Tmsb10 (Thymosin beta-10) in Mus musculus (entries 1 to 151 of 302)

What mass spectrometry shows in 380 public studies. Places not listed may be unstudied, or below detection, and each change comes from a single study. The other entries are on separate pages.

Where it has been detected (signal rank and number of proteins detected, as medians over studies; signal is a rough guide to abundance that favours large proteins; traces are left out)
- oocytes and preimplantation embryos [no. 1 of 2600 (1 study)]
- Hepa 1-6 cells [no. 5 of 6100 (2 studies, 3 to 7)]
- small cell lung cancer cells [no. 12 of 5700 (1 study)]
- hepatoma cells [no. 15 of 8600 (1 study)]
- pancreatic cancer cells [no. 17 of 7100 (1 study)]
- renal proximal tubule cells [no. 21 of 2000 (1 study)]
- RIL-175 cells [no. 26 of 1900 (1 study)]
- cortical projection neurons [no. 27 of 1400 (1 study)]
- cortical neurons [no. 64 of 5500 (7 studies, 9 to 2200)]
- round spermatids [no. 84 of 6100 (2 studies, 20 to 150)]
- cardiac outflow tract [no. 110 of 6200 (1 study)]
- cardiac endothelial cells [no. 65 of 2100 (1 study)]
- embryonic cerebral cortex [no. 120 of 6200 (2 studies, 30 to 200)]
- BV-2 cells [no. 120 of 6200 (3 studies, 81 to 540)]
- bone marrow-derived macrophages (Mus musculus with Mycobacterium avium) [no. 72 of 2100 (1 study)]
- mammary tumor cells [no. 89 of 2700 (1 study)]
- 3T3-L1 adipocytes [no. 94 of 3000 (1 study)]
- GT1-7 cells [no. 110 of 3700 (1 study)]
- T cells [no. 130 of 4500 (2 studies, 9 to 240)]
- CD8+ T cells [no. 150 of 6700 (10 studies, middle half 58 to 1500)]
- primary myoblasts [no. 140 of 5000 (2 studies, 23 to 250)]
- neocortex [no. 140 of 5100 (1 study)]
- granulosa cells [no. 120 of 3200 (1 study)]
- 1-cell embryo [no. 110 of 2500 (1 study)]
- kidney abscess (Mus musculus with Staphylococcus aureus) [no. 100 of 2100 (1 study)]
- iKras PDAC cells [no. 170 of 5100 (1 study)]
- CD4+ T cells [no. 180 of 5900 (6 studies, 7 to 970)]
- spleen [no. 230 of 7100 (6 studies, 53 to 5300)]
- neural progenitor cells [no. 220 of 4600 (2 studies, 120 to 320)]
- Paneth cells (Mus musculus with Salmonella enterica) [no. 220 of 4600 (1 study)]
- Paneth cells [no. 220 of 4600 (1 study)]
- Hoxb8-derived macrophages [no. 240 of 5100 (2 studies, 89 to 380)]
- oocytes [no. 150 of 2000 (6 studies, 7 to 320)]
- E0771 cells [no. 280 of 6000 (1 study)]
- abscess interface (Mus musculus with Staphylococcus aureus) [no. 170 of 2200 (1 study)]
- immortalized bone marrow-derived macrophages [no. 230 of 3900 (4 studies, 52 to 850)]
- colon secretory progenitor cells [no. 130 of 1100 (1 study)]
- Pfa1 cells [no. 270 of 4100 (1 study)]
- bEnd.3 cells [no. 320 of 5300 (2 studies, 85 to 560)]
- embryonic stem cells [no. 320 of 5200 (15 studies, middle half 200 to 1400)]
- pancreatic epithelial cells [no. 340 of 5400 (1 study)]
- somatosensory cortex [no. 75 of 250 (1 study)]
- microglia [no. 380 of 6000 (5 studies, 7 to 2000)]
- NCU10K cells [no. 310 of 3600 (1 study)]
- Th17 cells [no. 290 of 3100 (1 study)]
- neural stem cells [no. 320 of 3600 (2 studies, 81 to 550)]
- NIH-3T3 cells [no. 350 of 4300 (7 studies, 24 to 1900)]
- blastocyst [no. 360 of 4400 (3 studies, 350 to 2800)]
- Neuro-2a cells [no. 420 of 5500 (2 studies, 370 to 460)]
- spinal cord macrophages [no. 510 of 8400 (1 study)]
- forebrain [no. 250 of 1800 (1 study)]
- cytotoxic T cells [no. 490 of 6600 (5 studies, 230 to 2000)]
- cerebellum [no. 460 of 5500 (5 studies, 82 to 1900)]
- kidney medullary cells [no. 420 of 4200 (1 study)]
- hippocampal neurons [no. 590 of 8000 (1 study)]
- cortico-hippocampal neurons [no. 410 of 4000 (1 study)]
- mIMCD-3 cells [no. 470 of 5100 (2 studies, 340 to 600)]
- AML12 cells [no. 530 of 5600 (2 studies, 42 to 1000)]
- colon absorptive progenitor cells [no. 290 of 1600 (1 study)]
- spermatocytes [no. 600 of 7000 (1 study)]
- colon crypt stem cells [no. 300 of 1600 (1 study)]
- kidney cortex [no. 320 of 1800 (1 study)]
- colon [no. 580 of 5800 (4 studies, 250 to 840)]
- pancreatic beta cells [no. 470 of 2700 (2 studies, 170 to 770)]
- bone marrow-derived dendritic cells (Mus musculus with Murine coronavirus) [no. 460 of 2600 (1 study)]
- cortical cultures [no. 470 of 2700 (2 studies, 160 to 780)]
- embryonic fibroblasts [no. 810 of 6700 (11 studies, middle half 130 to 1900)]
- hypothalamus [no. 660 of 4200 (6 studies, 1 to 1000)]
- bone marrow [no. 510 of 2500 (3 studies, 140 to 4400)]
- brain endothelial cells [no. 670 of 4300 (3 studies, 620 to 1100)]
- colon enterocytes [no. 400 of 1500 (1 study)]
- colon tuft cells [no. 300 of 830 (1 study)]
- hematopoietic stem cells [no. 720 of 4900 (2 studies, 440 to 1000)]
- lung [no. 780 of 5400 (8 studies, middle half 600 to 1400)]
- cortical cultures (Mus musculus with Human alphaherpesvirus 1) [no. 680 of 4100 (1 study)]
- cochlea [no. 380 of 1300 (1 study)]
- testis [no. 1000 of 8400 (3 studies, 120 to 2400)]
- mixed forebrain culture [no. 640 of 3300 (1 study)]
- pericytes [no. 780 of 5000 (1 study)]
- thymus [no. 990 of 7900 (2 studies, 150 to 1800)]
- cecum [no. 730 of 4200 (1 study)]
- MutuDC cells [no. 900 of 6400 (1 study)]
- tail tendon [no. 560 of 2300 (1 study)]
- monocytic MDSCs [no. 500 of 1900 (1 study)]
- bone marrow monocytes [no. 750 of 4100 (1 study)]
- small intestine [no. 980 of 6900 (1 study)]
- morula [no. 790 of 4300 (2 studies, 41 to 1500)]
- preosteoclasts [no. 890 of 5600 (1 study)]
- bone marrow-derived macrophages [no. 860 of 4900 (8 studies, middle half 750 to 1100)]
- retina [no. 770 of 3700 (6 studies, 270 to 2900)]
- striatum [no. 850 of 4500 (5 studies, 260 to 2100)]
- dorsal root ganglion [no. 1200 of 8800 (2 studies, 600 to 1800)]
- hippocampus [no. 880 of 4400 (17 studies, middle half 470 to 1800)]
- spermatogonia [no. 1100 of 7300 (1 study)]
- muscle satellite cells [no. 700 of 2700 (1 study)]
- induced regulatory T cells [no. 870 of 3800 (1 study)]
- late 2-cell embryo [no. 1000 of 5200 (2 studies, 1000 to 1100)]
- glomerulus [no. 1200 of 6200 (4 studies, 16 to 2700)]
- heart left ventricle [no. 900 of 3500 (2 studies, 670 to 1100)]
- B cells [no. 1200 of 6000 (1 study)]
- skin fibroblasts [no. 1100 of 5400 (1 study)]
- posterior presomitic mesoderm [no. 1300 of 7400 (1 study)]
- sciatic nerve [no. 1300 of 6700 (4 studies, 340 to 3000)]
- bone marrow-derived dendritic cells [no. 830 of 2900 (2 studies, 350 to 1300)]
- lung tumor-derived cells [no. 660 of 1800 (1 study)]
- spleen B cells [no. 1200 of 5300 (1 study)]
- late 1-cell embryo [no. 1200 of 5200 (2 studies, 1000 to 1300)]
- right ventricle [no. 1100 of 5000 (2 studies, 750 to 1500)]
- hippocampal CA pyramidal cell layer [no. 1000 of 3800 (1 study)]
- spinal cord [no. 1200 of 5300 (2 studies, 180 to 2200)]
- circle of Willis [no. 1000 of 4000 (1 study)]
- lung neutrophils [no. 1000 of 3800 (1 study)]
- bronchoalveolar lavage fluid [no. 540 of 1100 (1 study)]
- bone marrow neutrophils [no. 990 of 3400 (1 study)]
- ventral tegmental area [no. 980 of 3200 (1 study)]
- stomach [no. 1500 of 7700 (1 study)]
- osteoclasts [no. 1000 of 3400 (1 study)]
- left ventricle [no. 1200 of 4900 (2 studies, 640 to 1800)]
- anterior presomitic mesoderm [no. 1600 of 7500 (1 study)]
- aorta [no. 980 of 2900 (2 studies, 950 to 1000)]
- MII oocytes [no. 1300 of 5200 (2 studies, 1100 to 1500)]
- C2C12 myotubes [no. 1300 of 5400 (2 studies, 1300 to 1400)]
- pancreas [no. 1100 of 3700 (2 studies, 270 to 2000)]
- blood progenitor cells [no. 1700 of 8300 (1 study)]
- neuroblastoma tumor [no. 1700 of 8200 (2 studies, 15 to 3400)]
- intestinal crypts [no. 1200 of 4100 (1 study)]
- Th2 cells [no. 1600 of 7200 (2 studies, 620 to 2600)]
- somites [no. 1700 of 7500 (1 study)]
- LM3 cells [no. 1500 of 5800 (1 study)]
- splenic CD4+ T cells [no. 820 of 1700 (1 study)]
- Pfa1 embryonic fibroblasts [no. 1100 of 2800 (1 study)]
- metaphase II oocytes [no. 820 of 1600 (1 study)]
- lineage-negative bone marrow cells [no. 1300 of 4000 (1 study)]
- intestinal organoids [no. 1400 of 4600 (1 study)]
- marginal zone B cells [no. 1500 of 4900 (1 study)]
- splenic marginal zone B cells [no. 1500 of 4900 (1 study)]
- IMG microglial cells [no. 1900 of 7700 (2 studies, 250 to 3600)]
- corpus callosum [no. 1600 of 5100 (2 studies, 200 to 3000)]
- ileum [no. 910 of 1600 (1 study)]
- cerebral cortex [no. 1800 of 5900 (8 studies, middle half 1400 to 2400)]
- brain [no. 1800 of 5900 (16 studies, middle half 350 to 2100)]
- embryo [no. 1700 of 5400 (2 studies, 370 to 3100)]
- ovary [no. 2000 of 6900 (2 studies, 150 to 3800)]
- intestine [no. 1600 of 4500 (1 study)]
- full-grown oocytes [no. 1400 of 3200 (2 studies, 130 to 2600)]
- fibroblasts [no. 1900 of 6400 (2 studies, 260 to 3600)]
- heart [no. 1600 of 4500 (8 studies, middle half 860 to 2200)]
- macrophages [no. 1800 of 5500 (2 studies, 330 to 3300)]
- left atrium [no. 1900 of 5500 (1 study)]
- MH22a cells [no. 2000 of 6300 (1 study)]
- liver [no. 1900 of 5400 (20 studies, middle half 800 to 2800)]